MTA1-like Metastasis associated 1-like, isoform D in Drosophila melanogaster [A0A0B4KG70]

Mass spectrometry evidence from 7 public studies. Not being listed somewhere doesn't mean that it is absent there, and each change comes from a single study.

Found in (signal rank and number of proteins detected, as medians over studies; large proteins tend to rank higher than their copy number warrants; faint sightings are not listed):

  S2R+ cells [no. 780 of 4200 (1 study)]
  prepupa [no. 2100 of 6900 (1 study)]
  head [no. 2300 of 5800 (2 studies, 2100 to 2500)]
  larva [no. 2500 of 5100 (2 studies, 2100 to 2800)]

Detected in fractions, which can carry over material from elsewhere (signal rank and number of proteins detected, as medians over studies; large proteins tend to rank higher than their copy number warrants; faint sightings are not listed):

  embryo, nuclear matrix [no. 200 of 1300 (1 study)]
  embryo, nucleus [no. 500 of 3600 (1 study)]